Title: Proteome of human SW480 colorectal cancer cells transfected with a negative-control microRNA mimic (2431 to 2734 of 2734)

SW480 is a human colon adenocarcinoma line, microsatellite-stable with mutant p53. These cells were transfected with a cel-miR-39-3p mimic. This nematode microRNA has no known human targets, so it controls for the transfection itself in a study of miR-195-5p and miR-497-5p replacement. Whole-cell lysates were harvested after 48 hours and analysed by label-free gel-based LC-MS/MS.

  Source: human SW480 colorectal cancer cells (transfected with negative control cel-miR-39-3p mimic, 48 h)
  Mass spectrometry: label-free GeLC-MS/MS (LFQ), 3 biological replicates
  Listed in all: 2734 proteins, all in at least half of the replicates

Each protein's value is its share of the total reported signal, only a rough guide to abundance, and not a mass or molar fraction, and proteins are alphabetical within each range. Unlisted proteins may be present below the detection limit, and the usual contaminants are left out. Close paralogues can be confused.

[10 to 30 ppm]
  ABCB7 – Iron-sulfur clusters transporter ABCB7, mitochondrial [O75027]
  AMDHD2 – N-acetylglucosamine-6-phosphate deacetylase [Q9Y303]
  AP3M1/AP3M2 – AP-3 complex subunit mu-1 [Q9Y2T2]
  ARAP1 – Arf-GAP with Rho-GAP domain, ANK repeat and PH domain-containing protein 1 [Q96P48]
  ARHGAP4 – Rho GTPase-activating protein 4 [P98171]
  ARIH1 – E3 ubiquitin-protein ligase ARIH1 [Q9Y4X5]
  ARL6IP4 – ADP-ribosylation factor-like protein 6-interacting protein 4 [Q66PJ3]
  ARRB1 – Beta-arrestin-1 [P49407]
  ATRX – Transcriptional regulator ATRX [P46100]
  ATXN2 – Ataxin-2 [Q99700]
  BAIAP2 – BAR/IMD domain-containing adapter protein 2 [Q9UQB8]
  BAZ1A – Bromodomain adjacent to zinc finger domain protein 1A [Q9NRL2]
  CDC23 – Cell division cycle protein 23 homolog [Q9UJX2]
  CDC34 – Ubiquitin-conjugating enzyme E2 R1 [P49427]
  CDK12 – Cyclin-dependent kinase 12 [Q9NYV4]
  CEP78 – Centrosomal protein of 78 kDa [Q5JTW2]
  CISD2 – CDGSH iron-sulfur domain-containing protein 2 [Q8N5K1]
  CNOT2 – CCR4-NOT transcription complex subunit 2 [Q9NZN8]
  CRKL – Crk-like protein [P46109]
  CYBA – Cytochrome b-245 light chain [P13498]
  DBR1 – Lariat debranching enzyme [Q9UK59]
  DCK – Deoxycytidine kinase [P27707]
  DHRS2 – Dehydrogenase/reductase SDR family member 2, mitochondrial [Q13268]
  DHRS7 – Dehydrogenase/reductase SDR family member 7 [Q9Y394]
  DNAAF10 – Dynein axonemal assembly factor 10 [Q96MX6]
  DOHH – Deoxyhypusine hydroxylase [Q9BU89]
  DRAP1 – Dr1-associated corepressor [Q14919]
  EDC3 – Enhancer of mRNA-decapping protein 3 [Q96F86]
  EEFSEC – Selenocysteine-specific elongation factor [P57772]
  EFL1 – Elongation factor-like GTPase 1 [Q7Z2Z2]
  EMC2 – ER membrane protein complex subunit 2 [Q15006]
  ENOPH1 – Enolase-phosphatase E1 [Q9UHY7]
  ERGIC1 – Endoplasmic reticulum-Golgi intermediate compartment protein 1 [Q969X5]
  FASTKD2 – FAST kinase domain-containing protein 2, mitochondrial [Q9NYY8]
  FERMT1 – Fermitin family homolog 1 [Q9BQL6]
  GPRC5A – Retinoic acid-induced protein 3 [Q8NFJ5]
  GTF2B – Transcription initiation factor IIB [Q00403]
  GTF2E2 – Transcription initiation factor IIE subunit beta [P29084]
  HIP1R – Huntingtin-interacting protein 1-related protein [O75146]
  HMGA2 – High mobility group protein HMGI-C [P52926]
  HSDL1 – Inactive hydroxysteroid dehydrogenase-like protein 1 [Q3SXM5]
  HYPK – Huntingtin-interacting protein K [Q9NX55]
  IMP3 – U3 small nucleolar ribonucleoprotein protein IMP3 [Q9NV31]
  IRF3 – Interferon regulatory factor 3 [Q14653]
  ITGA3 – Integrin alpha-3 [P26006]
  LRRC40 – Leucine-rich repeat-containing protein 40 [Q9H9A6]
  LYPLAL1 – Lysophospholipase-like protein 1 [Q5VWZ2]
  MAK16 – Protein MAK16 homolog [Q9BXY0]
  MARCKSL1 – MARCKS-related protein [P49006]
  METTL9 – Protein-L-histidine N-pros-methyltransferase [Q9H1A3]
  MORF4L2 – Mortality factor 4-like protein 2 [Q15014]
  MPHOSPH8 – M-phase phosphoprotein 8 [Q99549]
  MRPL13 – Large ribosomal subunit protein uL13m [Q9BYD1]
  MRPL41 – Large ribosomal subunit protein mL41 [Q8IXM3]
  MRPL58 – Large ribosomal subunit protein mL62 [Q14197]
  MRPS25 – Small ribosomal subunit protein mS25 [P82663]
  MRPS28 – Small ribosomal subunit protein bS1m [Q9Y2Q9]
  MYO15B – Unconventional myosin-XVB [Q96JP2]
  MYO1E – Unconventional myosin-Ie [Q12965]
  NCBP3 – Nuclear cap-binding protein subunit 3 [Q53F19]
  NDUFS5 – NADH dehydrogenase [ubiquinone] iron-sulfur protein 5 [O43920]
  NDUFS6 – NADH dehydrogenase [ubiquinone] iron-sulfur protein 6, mitochondrial [O75380]
  NELFE – Negative elongation factor E [P18615]
  NHLRC2 – NHL repeat-containing protein 2 [Q8NBF2]
  NOL8 – Nucleolar protein 8 [Q76FK4]
  NT5C2 – Cytosolic purine 5'-nucleotidase [P49902]
  ORC3 – Origin recognition complex subunit 3 [Q9UBD5]
  OSBPL9 – Oxysterol-binding protein-related protein 9 [Q96SU4]
  P3H1 – Prolyl 3-hydroxylase 1 [Q32P28]
  PAF1 – RNA polymerase II-associated factor 1 homolog [Q8N7H5]
  PCLAF – PCNA-associated factor [Q15004]
  PHPT1 – 14 kDa phosphohistidine phosphatase [Q9NRX4]
  PI4K2A – Phosphatidylinositol 4-kinase type 2-alpha [Q9BTU6]
  PODXL – Podocalyxin [O00592]
  PPP6R3 – Serine/threonine-protein phosphatase 6 regulatory subunit 3 [Q5H9R7]
  PRKCI – Protein kinase C iota type [P41743]
  PSME3IP1 – PSME3-interacting protein [Q9GZU8]
  PVR – Poliovirus receptor [P15151]
  RAB8B – Ras-related protein Rab-8B [Q92930]
  RBM12B – RNA-binding protein 12B [Q8IXT5]
  RBM34 – RNA-binding protein 34 [P42696]
  RBM42 – RNA-binding protein 42 [Q9BTD8]
  RIDA – 2-iminobutanoate/2-iminopropanoate deaminase [P52758]
  RIOX2 – Ribosomal oxygenase 2 [Q8IUF8]
  RNF2 – E3 ubiquitin-protein ligase RING2 [Q99496]
  SCO2 – Protein SCO2 homolog, mitochondrial [O43819]
  SDC4 – Syndecan-4 [P31431]
  SHPK – Sedoheptulokinase [Q9UHJ6]
  SLC20A1 – Sodium-dependent phosphate transporter 1 [Q8WUM9]
  SLC25A12 – Electrogenic aspartate/glutamate antiporter SLC25A12, mitochondrial [O75746]
  SMARCD1 – SWI/SNF-related matrix-associated actin-dependent regulator of chromatin subfamily D member 1 [Q96GM5]
  SMG9 – Nonsense-mediated mRNA decay factor SMG9 [Q9H0W8]
  STRBP – Spermatid perinuclear RNA-binding protein [Q96SI9]
  STX18 – Syntaxin-18 [Q9P2W9]
  TACC3 – Transforming acidic coiled-coil-containing protein 3 [Q9Y6A5]
  TBCE – Tubulin-specific chaperone E [Q15813]
  TEX264 – Testis-expressed protein 264 [Q9Y6I9]
  TMEM106B – Transmembrane protein 106B [Q9NUM4]
  TMEM30A – Cell cycle control protein 50A [Q9NV96]
  TOP2B – DNA topoisomerase 2-beta [Q02880]
  TPMT – Thiopurine S-methyltransferase [P51580]
  TRIM2 – Tripartite motif-containing protein 2 [Q9C040]
  TRIM56 – E3 ubiquitin-protein ligase TRIM56 [Q9BRZ2]
  TRMT1 – tRNA (guanine(26)-N(2))-dimethyltransferase [Q9NXH9]
  TRMT1L – tRNA (guanine(27)-N(2))-dimethyltransferase [Q7Z2T5]
  TRUB1 – Pseudouridylate synthase TRUB1 [Q8WWH5]
  UPP1 – Uridine phosphorylase 1 [Q16831]
  URB1 – Nucleolar pre-ribosomal-associated protein 1 [O60287]
  VCPIP1 – Deubiquitinating protein VCPIP1 [Q96JH7]
  VPS53 – Vacuolar protein sorting-associated protein 53 homolog [Q5VIR6]
  VWA8 – von Willebrand factor A domain-containing protein 8 [A3KMH1]
  YY1/ZFP42 – Transcriptional repressor protein YY1 [P25490]
  ZDHHC5 – Palmitoyltransferase ZDHHC5 [Q9C0B5]
  ZNF638 – Zinc finger protein 638 [Q14966]
  ZNF787 – Zinc finger protein 787 [Q6DD87]

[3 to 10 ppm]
  ABHD6 – Monoacylglycerol lipase ABHD6 [Q9BV23]
  ABR – Active breakpoint cluster region-related protein [Q12979]
  ABRACL – Costars family protein ABRACL [Q9P1F3]
  ABRAXAS2 – BRISC complex subunit Abraxas 2 [Q15018]
  ABTB3 – Ankyrin repeat- and BTB/POZ domain-containing protein 3 [A6QL63]
  ACAP2 – Arf-GAP with coiled-coil, ANK repeat and PH domain-containing protein 2 [Q15057]
  ADAM10 – Disintegrin and metalloproteinase domain-containing protein 10 [O14672]
  ADPGK – ADP-dependent glucokinase [Q9BRR6]
  AGRN – Agrin [O00468]
  AIF1L – Allograft inflammatory factor 1-like [Q9BQI0]
  ALG1 – Chitobiosyldiphosphodolichol beta-mannosyltransferase [Q9BT22]
  ALKBH5 – RNA demethylase ALKBH5 [Q6P6C2]
  ANKRD17 – Ankyrin repeat domain-containing protein 17 [O75179]
  APOL2 – Apolipoprotein L2 [Q9BQE5]
  ARID2 – AT-rich interactive domain-containing protein 2 [Q68CP9]
  ARMCX3 – Armadillo repeat-containing X-linked protein 3 [Q9UH62]
  ARRB2 – Beta-arrestin-2 [P32121]
  ASL – Argininosuccinate lyase [P04424]
  ASPSCR1 – Tether containing UBX domain for GLUT4 [Q9BZE9]
  ATG16L1 – Autophagy-related protein 16-1 [Q676U5]
  BIN1 – Myc box-dependent-interacting protein 1 [O00499]
  BTAF1 – TATA-binding protein-associated factor 172 [O14981]
  BUB1B – Mitotic checkpoint serine/threonine-protein kinase BUB1 beta [O60566]
  CAMK2D – Calcium/calmodulin-dependent protein kinase type II subunit delta [Q13557]
  CASP7 – Caspase-7 [P55210]
  CCNB2 – G2/mitotic-specific cyclin-B2 [O95067]
  CDC42BPB – Serine/threonine-protein kinase MRCK beta [Q9Y5S2]
  CDCA3 – Cell division cycle-associated protein 3 [Q99618]
  CEP170/CEP170P1 – Centrosomal protein of 170 kDa [Q5SW79]
  CERS6 – Ceramide synthase 6 [Q6ZMG9]
  CHID1 – Chitinase domain-containing protein 1 [Q9BWS9]
  CISD1 – CDGSH iron-sulfur domain-containing protein 1 [Q9NZ45]
  CLASP1 – CLIP-associating protein 1 [Q7Z460]
  CMTR1 – Cap-specific mRNA (nucleoside-2'-O-)-methyltransferase 1 [Q8N1G2]
  CNOT10 – CCR4-NOT transcription complex subunit 10 [Q9H9A5]
  CNOT11 – CCR4-NOT transcription complex subunit 11 [Q9UKZ1]
  CNOT3 – CCR4-NOT transcription complex subunit 3 [O75175]
  CNPY3 – Protein canopy homolog 3 [Q9BT09]
  CRLF3 – Cytokine receptor-like factor 3 [Q8IUI8]
  CTSL – Procathepsin L [P07711]
  CUL5 – Cullin-5 [Q93034]
  CWC15 – Spliceosome-associated protein CWC15 homolog [Q9P013]
  CWC22 – Pre-mRNA-splicing factor CWC22 homolog [Q9HCG8]
  DBT – Lipoamide acyltransferase component of branched-chain alpha-keto acid dehydrogenase complex, mitochondrial [P11182]
  DDX49 – Probable ATP-dependent RNA helicase DDX49 [Q9Y6V7]
  DECR1 – 2,4-dienoyl-CoA reductase [(3E)-enoyl-CoA-producing], mitochondrial [Q16698]
  DERA – Deoxyribose-phosphate aldolase [Q9Y315]
  DHRS4/DHRS4L2/DHRS4L1 – Dehydrogenase/reductase SDR family member 4 [Q9BTZ2]
  DLGAP4 – Disks large-associated protein 4 [Q9Y2H0]
  DNAJC13 – DnaJ homolog subfamily C member 13 [O75165]
  DPM3 – Dolichol-phosphate mannosyltransferase subunit 3 [Q9P2X0]
  DYNLRB1/DYNLRB2 – Dynein light chain roadblock-type 1 [Q9NP97]
  EED – Polycomb protein EED [O75530]
  EXOC5 – Exocyst complex component 5 [O00471]
  F11R – Junctional adhesion molecule A [Q9Y624]
  FAM241A – Uncharacterized protein FAM241A [Q8N8J7]
  FIBP – Acidic fibroblast growth factor intracellular-binding protein [O43427]
  FNBP1L – Formin-binding protein 1-like [Q5T0N5]
  FNBP4 – Formin-binding protein 4 [Q8N3X1]
  FUCA1 – Tissue alpha-L-fucosidase [P04066]
  GID8 – Glucose-induced degradation protein 8 homolog [Q9NWU2]
  GINS1 – DNA replication complex GINS protein PSF1 [Q14691]
  GLTP – Glycolipid transfer protein [Q9NZD2]
  GTF2H2C/GTF2H2 – General transcription factor IIH subunit 2-like protein [Q6P1K8]
  HGFAC – Hepatocyte growth factor activator serine protease [Q04756]
  HMMR – Hyaluronan mediated motility receptor [O75330]
  HSD17B11 – Estradiol 17-beta-dehydrogenase 11 [Q8NBQ5]
  IBA57 – Iron-sulfur cluster assembly factor IBA57, mitochondrial [Q5T440]
  ICAM1 – Intercellular adhesion molecule 1 [P05362]
  INTS14 – Integrator complex subunit 14 [Q96SY0]
  INTS5 – Integrator complex subunit 5 [Q6P9B9]
  IRGQ – Immunity-related GTPase family Q protein [Q8WZA9]
  ISOC2 – Isochorismatase domain-containing protein 2 [Q96AB3]
  KIF3A – Kinesin-like protein KIF3A [Q9Y496]
  KLHDC4 – Kelch domain-containing protein 4 [Q8TBB5]
  LLGL2 – LLGL scribble cell polarity complex component 2 [Q6P1M3]
  LRCH1 – Leucine-rich repeat and calponin homology domain-containing protein 1 [Q9Y2L9]
  LRRC1 – Leucine-rich repeat-containing protein 1 [Q9BTT6]
  LRRC58 – Leucine-rich repeat-containing protein 58 [Q96CX6]
  LRRFIP2 – Leucine-rich repeat flightless-interacting protein 2 [Q9Y608]
  LSM2 – U6 snRNA-associated Sm-like protein LSm2 [Q9Y333]
  LZTFL1 – Leucine zipper transcription factor-like protein 1 [Q9NQ48]
  MAEA – E3 ubiquitin-protein transferase MAEA [Q7L5Y9]
  MARS2 – Methionine--tRNA ligase, mitochondrial [Q96GW9]
  MAZ – Myc-associated zinc finger protein [P56270]
  MECP2 – Methyl-CpG-binding protein 2 [P51608]
  MGAT5 – Alpha-1,6-mannosylglycoprotein 6-beta-N-acetylglucosaminyltransferase A [Q09328]
  MRPL23 – Large ribosomal subunit protein uL23m [Q16540]
  MRPL48 – Large ribosomal subunit protein mL48 [Q96GC5]
  MYCBP – c-Myc-binding protein [Q99417]
  MYO6 – Unconventional myosin-VI [Q9UM54]
  NAB2 – NGFI-A-binding protein 2 [Q15742]
  NFKB2 – Nuclear factor NF-kappa-B p100 subunit [Q00653]
  OSBPL11 – Oxysterol-binding protein-related protein 11 [Q9BXB4]
  OSGEP – tRNA N6-adenosine threonylcarbamoyltransferase [Q9NPF4]
  OTUD4 – OTU domain-containing protein 4 [Q01804]
  OTUD6B – Deubiquitinase OTUD6B [Q8N6M0]
  OVCA2 – Esterase OVCA2 [Q8WZ82]
  PAK1 – Serine/threonine-protein kinase PAK 1 [Q13153]
  PAK1IP1 – p21-activated protein kinase-interacting protein 1 [Q9NWT1]
  PARD3 – Partitioning defective 3 homolog [Q8TEW0]
  PARVB – Beta-parvin [Q9HBI1]
  PCID2 – PCI domain-containing protein 2 [Q5JVF3]
  PFDN4 – Prefoldin subunit 4 [Q9NQP4]
  PHIP – PH-interacting protein [Q8WWQ0]
  PIK3C2A – Phosphatidylinositol 4-phosphate 3-kinase C2 domain-containing subunit alpha [O00443]
  PINX1/SOX7 – PIN2/TERF1-interacting telomerase inhibitor 1 [Q96BK5]
  PIP4K2A – Phosphatidylinositol 5-phosphate 4-kinase type-2 alpha [P48426]
  PKN2 – Serine/threonine-protein kinase N2 [Q16513]
  PLBD2 – Putative phospholipase B-like 2 [Q8NHP8]
  PNKP – Bifunctional polynucleotide phosphatase/kinase [Q96T60]
  POLR1E – DNA-directed RNA polymerase I subunit RPA49 [Q9GZS1]
  PPFIA1 – Liprin-alpha-1 [Q13136]
  PPIP5K2 – Inositol hexakisphosphate and diphosphoinositol-pentakisphosphate kinase 2 [O43314]
  PPL – Periplakin [O60437]
  PPWD1 – Peptidylprolyl isomerase domain and WD repeat-containing protein 1 [Q96BP3]
  PRCP – Lysosomal Pro-X carboxypeptidase [P42785]
  PRKAR1B – cAMP-dependent protein kinase type I-beta regulatory subunit [P31321]
  PRORP – Mitochondrial ribonuclease P catalytic subunit [O15091]
  PRSS56 – Serine protease 56 [P0CW18]
  PTDSS1 – Phosphatidylserine synthase 1 [P48651]
  PTPN2 – Tyrosine-protein phosphatase non-receptor type 2 [P17706]
  QSOX2 – Sulfhydryl oxidase 2 [Q6ZRP7]
  RBM6 – RNA-binding protein 6 [P78332]
  RBX1 – E3 ubiquitin-protein ligase RBX1 [P62877]
  RDH13 – Retinol dehydrogenase 13 [Q8NBN7]
  REPIN1 – DNA-binding protein REPIN1 [Q9BWE0]
  REPS1/REPS2 – RalBP1-associated Eps domain-containing protein 1 [Q96D71]
  RING1 – E3 ubiquitin-protein ligase RING1 [Q06587]
  RINT1 – RAD50-interacting protein 1 [Q6NUQ1]
  RLIG1 – RNA ligase 1 [Q8N999]
  RNF214 – RING finger protein 214 [Q8ND24]
  RP2 – Protein XRP2 [O75695]
  RPRD2 – Regulation of nuclear pre-mRNA domain-containing protein 2 [Q5VT52]
  RPS6KA4 – Ribosomal protein S6 kinase alpha-4 [O75676]
  RTCA – RNA 3'-terminal phosphate cyclase [O00442]
  SAP18 – Histone deacetylase complex subunit SAP18 [O00422]
  SEC24B – Protein transport protein Sec24B [O95487]
  SEC24D – Protein transport protein Sec24D [O94855]
  SELENOI – Ethanolaminephosphotransferase 1 [Q9C0D9]
  SIPA1L1 – Signal-induced proliferation-associated 1-like protein 1 [O43166]
  SLC25A1 – Tricarboxylate transport protein, mitochondrial [P53007]
  SMAD3/SMAD2/SMAD9 – Mothers against decapentaplegic homolog 3 [P84022]
  SMARCAD1 – SWI/SNF-related matrix-associated actin-dependent regulator of chromatin subfamily A containing DEAD/H box 1 [Q9H4L7]
  SMARCB1 – SWI/SNF-related matrix-associated actin-dependent regulator of chromatin subfamily B member 1 [Q12824]
  SMG8 – Nonsense-mediated mRNA decay factor SMG8 [Q8ND04]
  SMTN – Smoothelin [P53814]
  SNTB1 – Beta-1-syntrophin [Q13884]
  SPECC1 – Cytospin-B [Q5M775]
  SPTY2D1 – Protein SPT2 homolog [Q68D10]
  SQLE – Squalene monooxygenase [Q14534]
  STAMBP – STAM-binding protein [O95630]
  STK10 – Serine/threonine-protein kinase 10 [O94804]
  STX5 – Syntaxin-5 [Q13190]
  TCEAL4/TCEAL2 – Transcription elongation factor A protein-like 4 [Q96EI5]
  TIMELESS – Protein timeless homolog [Q9UNS1]
  TIMM23/TIMM23B – Mitochondrial import inner membrane translocase subunit Tim23 [O14925]
  TMUB1 – Transmembrane and ubiquitin-like domain-containing protein 1 [Q9BVT8]
  TNFRSF10B – Tumor necrosis factor receptor superfamily member 10B [O14763]
  TNFRSF1B – Tumor necrosis factor receptor superfamily member 1B [P20333]
  TNS4 – Tensin-4 [Q8IZW8]
  TRAF2 – TNF receptor-associated factor 2 [Q12933]
  TRIM26 – Tripartite motif-containing protein 26 [Q12899]
  TRIR – Telomerase RNA component interacting RNase [Q9BQ61]
  TSSC4 – U5 small nuclear ribonucleoprotein TSSC4 [Q9Y5U2]
  TTC27 – Tetratricopeptide repeat protein 27 [Q6P3X3]
  TTI2 – TELO2-interacting protein 2 [Q6NXR4]
  TTK – Dual specificity protein kinase TTK [P33981]
  TUBGCP2 – Gamma-tubulin complex component 2 [Q9BSJ2]
  UBQLN2 – Ubiquilin-2 [Q9UHD9]
  UPF2 – Regulator of nonsense transcripts 2 [Q9HAU5]
  UPF3B – Regulator of nonsense transcripts 3B [Q9BZI7]
  USP11/USP4 – Ubiquitin carboxyl-terminal hydrolase 11 [P51784]
  USP3 – Ubiquitin carboxyl-terminal hydrolase 3 [Q9Y6I4]
  USP36 – Ubiquitin carboxyl-terminal hydrolase 36 [Q9P275]
  VAMP7 – Vesicle-associated membrane protein 7 [P51809]
  VPS36 – Vacuolar protein-sorting-associated protein 36 [Q86VN1]
  VRK2 – Serine/threonine-protein kinase VRK2 [Q86Y07]
  WASHC2C/WASHC2A – WASH complex subunit 2C [Q9Y4E1]
  WASHC5 – WASH complex subunit 5 [Q12768]
  WLS – Protein wntless homolog [Q5T9L3]
  WTAP – Pre-mRNA-splicing regulator WTAP [Q15007]
  XPO6 – Exportin-6 [Q96QU8]
  ZC3H13 – Zinc finger CCCH domain-containing protein 13 [Q5T200]
  ZC3H4 – Zinc finger CCCH domain-containing protein 4 [Q9UPT8]
  ZNF512 – Zinc finger protein 512 [Q96ME7]

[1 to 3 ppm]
  MTM1 – Myotubularin [Q13496]
  PIK3C3 – Phosphatidylinositol 3-kinase catalytic subunit type 3 [Q8NEB9]
  TTYH3 – Protein tweety homolog 3 [Q9C0H2]